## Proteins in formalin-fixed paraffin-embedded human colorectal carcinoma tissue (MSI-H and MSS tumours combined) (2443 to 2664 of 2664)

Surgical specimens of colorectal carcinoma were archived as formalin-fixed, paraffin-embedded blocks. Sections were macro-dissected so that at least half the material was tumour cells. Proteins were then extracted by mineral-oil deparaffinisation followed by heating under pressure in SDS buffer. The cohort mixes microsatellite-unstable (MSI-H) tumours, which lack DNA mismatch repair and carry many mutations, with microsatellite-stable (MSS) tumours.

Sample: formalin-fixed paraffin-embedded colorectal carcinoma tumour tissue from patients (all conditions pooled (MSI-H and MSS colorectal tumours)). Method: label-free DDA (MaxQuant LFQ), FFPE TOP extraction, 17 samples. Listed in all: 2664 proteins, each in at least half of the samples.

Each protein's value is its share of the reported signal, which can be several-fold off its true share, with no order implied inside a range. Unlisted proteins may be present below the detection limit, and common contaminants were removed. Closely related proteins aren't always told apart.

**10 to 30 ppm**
ABLIM1 Actin-binding LIM protein 1
AGMAT Guanidino acid hydrolase, mitochondrial
AHNAK2 Protein AHNAK2
AMACR Alpha-methylacyl-CoA racemase
ARFGAP3 ADP-ribosylation factor GTPase-activating protein 3
ATP6V0A1 V-type proton ATPase 116 kDa subunit a 1
C11orf54 Ester hydrolase C11orf54
C6 Complement component C6
C8orf82 UPF0598 protein C8orf82
CBX5 Chromobox protein homolog 5
CCDC86 Coiled-coil domain-containing protein 86
CDA Cytidine deaminase
CDH13 Cadherin-13
CDKN2AIP CDKN2A-interacting protein
CLYBL Citramalyl-CoA lyase, mitochondrial
COQ9 Ubiquinone biosynthesis protein COQ9, mitochondrial
COX17 Cytochrome c oxidase copper chaperone
CSPG4 Chondroitin sulfate proteoglycan 4
CTPS2 CTP synthase 2
DAP3 Small ribosomal subunit protein mS29
DCTN4 Dynactin subunit 4
DDX60 Probable ATP-dependent RNA helicase DDX60
DNAJB6 DnaJ homolog subfamily B member 6
DNAJC3 DnaJ homolog subfamily C member 3
EDC4 Enhancer of mRNA-decapping protein 4
EHHADH Peroxisomal bifunctional enzyme
FAM83H Protein FAM83H
GIMAP1 GTPase IMAP family member 1
GLA Alpha-galactosidase A
GRK2/GRK3 Beta-adrenergic receptor kinase 1
IFIT1 Antiviral innate immune response effector IFIT1
ITGA7 Integrin alpha-7
KDSR 3-ketodihydrosphingosine reductase
KIF13B Kinesin-like protein KIF13B
KYAT3 Kynurenine--oxoglutarate transaminase 3
LHPP Phospholysine phosphohistidine inorganic pyrophosphate phosphatase
MAPK13 Mitogen-activated protein kinase 13
MFF Mitochondrial fission factor
MMP8 Neutrophil collagenase
MRPL50 Large ribosomal subunit protein mL50
MRPL9 Large ribosomal subunit protein bL9m
MRPS26 Small ribosomal subunit protein mS26
MTHFD2 Bifunctional methylenetetrahydrofolate dehydrogenase/cyclohydrolase, mitochondrial
NHSL3 NHS-like protein 3
NRDC Nardilysin
PIGT GPI-anchor transamidase component PIGT
PLSCR1 Phospholipid scramblase 1
PPP1R12B Protein phosphatase 1 regulatory subunit 12B
QPRT Nicotinate-nucleotide pyrophosphorylase [carboxylating]
RAP1A Ras-related protein Rap-1A
RDH13 Retinol dehydrogenase 13
RELCH RAB11-binding protein RELCH
RIGI Antiviral innate immune response receptor RIG-I
RMDN1 Regulator of microtubule dynamics protein 1
RRP9 U3 small nucleolar RNA-interacting protein 2
SAA4 Serum amyloid A-4 protein
SELENOH Selenoprotein H
SGCD Delta-sarcoglycan
SIRT5 NAD-dependent protein deacylase sirtuin-5, mitochondrial
SKIC8 Superkiller complex protein 8
SLC67A1 Solute carrier family 67 member A1
TIPRL TIP41-like protein
TSG101 Tumor susceptibility gene 101 protein
WAS Actin nucleation-promoting factor WAS
WASHC2C/WASHC2A WASH complex subunit 2C
WBP2 WW domain-binding protein 2
XRCC1 DNA repair protein XRCC1

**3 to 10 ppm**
ABAT 4-aminobutyrate aminotransferase, mitochondrial
ACACA Acetyl-CoA carboxylase 1
ADH1C Alcohol dehydrogenase 1C
ADIRF Adipogenesis regulatory factor
AGFG1 Arf-GAP domain and FG repeat-containing protein 1
AIP AH receptor-interacting protein
AKAP8 A-kinase anchor protein 8
APBB1IP Amyloid beta A4 precursor protein-binding family B member 1-interacting protein
APOC2 Apolipoprotein C-II
ARAF Serine/threonine-protein kinase A-Raf
ARAP1 Arf-GAP with Rho-GAP domain, ANK repeat and PH domain-containing protein 1
ARHGEF10L Rho guanine nucleotide exchange factor 10-like protein
ARIH1 E3 ubiquitin-protein ligase ARIH1
ARRDC1 Arrestin domain-containing protein 1
ASNS Asparagine synthetase [glutamine-hydrolyzing]
BCKDHB 2-oxoisovalerate dehydrogenase subunit beta, mitochondrial
BCKDK Branched-chain alpha-ketoacid dehydrogenase kinase
BLOC1S2 Biogenesis of lysosome-related organelles complex 1 subunit 2
BRCC3 Lys-63-specific deubiquitinase BRCC36
CARMIL1 F-actin-uncapping protein LRRC16A
CCDC51 Mitochondrial potassium channel
CDK11A/CDK11B Cyclin-dependent kinase 11A
CDK5 Cyclin-dependent kinase 5
CFI Complement factor I
CFL2 Cofilin-2
CHCHD1 Small ribosomal subunit protein mS37
CHID1 Chitinase domain-containing protein 1
CHMP6 Charged multivesicular body protein 6
CNPY4 Protein canopy homolog 4
COA6 Cytochrome c oxidase assembly factor 6 homolog
COG2 Conserved oligomeric Golgi complex subunit 2
COL11A1 Collagen alpha-1(XI) chain
COL7A1 Collagen alpha-1(VII) chain
COMTD1 Catechol O-methyltransferase domain-containing protein 1
CPD Carboxypeptidase D
CRABP2 Cellular retinoic acid-binding protein 2
CUL2 Cullin-2
CUL5 Cullin-5
CXorf38 Uncharacterized protein CXorf38
CYP20A1 Cytochrome P450 20A1
DCUN1D1/DCUN1D2 DCN1-like protein 1
DDX56 Probable ATP-dependent RNA helicase DDX56
DIMT1 Dimethyladenosine transferase
DNAJC13 DnaJ homolog subfamily C member 13
DNAJC19 Mitochondrial import inner membrane translocase subunit TIM14
DPF2 Zinc finger protein ubi-d4
DYNLT3 Dynein light chain Tctex-type 3
EBNA1BP2 Probable rRNA-processing protein EBP2
ECI2 Enoyl-CoA delta isomerase 2
ECM1 Extracellular matrix protein 1
EIF2B3 Translation initiation factor eIF2B subunit gamma
EIF2B5 Translation initiation factor eIF2B subunit epsilon
ELMO1 Engulfment and cell motility protein 1
ELOVL1 Very long chain fatty acid elongase 1
EMC8 ER membrane protein complex subunit 8
EMILIN2 EMILIN-2
EPHB2 Ephrin type-B receptor 2
EPS15L1 Epidermal growth factor receptor substrate 15-like 1
EXOC8 Exocyst complex component 8
FAM107B Protein FAM107B
FAM98A Protein FAM98A
FBN2 Fibrillin-2
FCGR3B/FCGR3A Low affinity immunoglobulin gamma Fc region receptor III-B
GADD45GIP1 Large ribosomal subunit protein mL64
GATAD2A Transcriptional repressor p66-alpha
GGT1/GGT2P/GGT3P Glutathione hydrolase 1 proenzyme
GIMAP4 GTPase IMAP family member 4
GNAO1 Guanine nucleotide-binding protein G(o) subunit alpha
GNAQ Guanine nucleotide-binding protein G(q) subunit alpha
GNE Bifunctional UDP-N-acetylglucosamine 2-epimerase/N-acetylmannosamine kinase
GPHN Gephyrin
GTF2F2 General transcription factor IIF subunit 2
HERC4 Probable E3 ubiquitin-protein ligase HERC4
HTRA3 Serine protease HTRA3
IDO1 Indoleamine 2,3-dioxygenase 1
INPP5D Phosphatidylinositol 3,4,5-trisphosphate 5-phosphatase 1
KDM1A Lysine-specific histone demethylase 1A
KIAA1217 Sickle tail protein homolog
L2HGDH L-2-hydroxyglutarate dehydrogenase, mitochondrial
LACTB Serine beta-lactamase-like protein LACTB, mitochondrial
LARP4B La-related protein 4B
LARS2 Leucine--tRNA ligase, mitochondrial
LIPA Lysosomal acid lipase/cholesteryl ester hydrolase
LSM12 Protein LSM12
LUC7L3 Luc7-like protein 3
LY75 Lymphocyte antigen 75
MAP7D1 MAP7 domain-containing protein 1
MMS19 MMS19 nucleotide excision repair protein homolog
MPG DNA-3-methyladenine glycosylase
MRPL11 Large ribosomal subunit protein uL11m
MRPL39 Large ribosomal subunit protein mL39
MRPL48 Large ribosomal subunit protein mL48
NAGLU Alpha-N-acetylglucosaminidase
NBN Nibrin
NEU1 Sialidase-1
NHLRC2 NHL repeat-containing protein 2
NT5DC1 5'-nucleotidase domain-containing protein 1
NT5DC3 5'-nucleotidase domain-containing protein 3
NUCB2 Nucleobindin-2
NUP85 Nuclear pore complex protein Nup85
NUP88 Nuclear pore complex protein Nup88
OLFML3 Olfactomedin-like protein 3
OTULINL Inactive ubiquitin thioesterase OTULINL
OVCA2 Esterase OVCA2
PAK1 Serine/threonine-protein kinase PAK 1
PCID2 PCI domain-containing protein 2
PGLYRP2 N-acetylmuramoyl-L-alanine amidase
PIGS GPI-anchor transamidase component PIGS
PLEK Pleckstrin
PLEKHA6 Pleckstrin homology domain-containing family A member 6
PLXDC2 Plexin domain-containing protein 2
PM20D2 Xaa-Arg dipeptidase
PPIL3 Peptidyl-prolyl cis-trans isomerase-like 3
PPL Periplakin
PREB Guanine nucleotide-exchange factor SEC12
PROM1 Prominin-1
PRPF4 U4/U6 small nuclear ribonucleoprotein Prp4
PTGS1 Prostaglandin G/H synthase 1
PTK7 Inactive tyrosine-protein kinase 7
PTPN23 Tyrosine-protein phosphatase non-receptor type 23
RAB3GAP1 Rab3 GTPase-activating protein catalytic subunit
RASSF2/RASSF4/MINDY2 Ras association domain-containing protein 2
RBCK1 RanBP-type and C3HC4-type zinc finger-containing protein 1
RBM12B RNA-binding protein 12B
RBM26 RNA-binding protein 26
RFC3 Replication factor C subunit 3
RFTN1 Raftlin
RIC8A Chaperone Ric-8A
RIDA 2-iminobutanoate/2-iminopropanoate deaminase
SDC4 Syndecan-4
SEC24B Protein transport protein Sec24B
SETD3 Actin-histidine N-methyltransferase
SIRT2 NAD-dependent protein deacetylase sirtuin-2
SLC27A2 Long-chain fatty acid transport protein 2
SLC35B2 Adenosine 3'-phospho 5'-phosphosulfate transporter 1
SLC39A14 Metal cation symporter ZIP14
SMARCE1 SWI/SNF-related matrix-associated actin-dependent regulator of chromatin subfamily E member 1
SNTB1 Beta-1-syntrophin
SORBS3 Vinexin
ST14 Suppressor of tumorigenicity 14 protein
SUPV3L1 ATP-dependent RNA helicase SUPV3L1, mitochondrial
TARS2 Threonine--tRNA ligase, mitochondrial
TLE3/TLE2/TLE1/… Transducin-like enhancer protein 3
TMC4 Voltage-gated chloride channel TMC4
TMX4 Thioredoxin-related transmembrane protein 4
TRIM56 E3 ubiquitin-protein ligase TRIM56
TSNAX Translin-associated protein X
UBA5 Ubiquitin-like modifier-activating enzyme 5
UQCC2 Ubiquinol-cytochrome c reductase complex assembly factor 2
VPS16 Vacuolar protein sorting-associated protein 16 homolog
VPS36 Vacuolar protein-sorting-associated protein 36
VWA5A von Willebrand factor A domain-containing protein 5A
WASH3P/WASH2P/WASH6P Putative WAS protein family homolog 3
WDR44 WD repeat-containing protein 44

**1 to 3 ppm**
KRT7 Keratin, type II cytoskeletal 7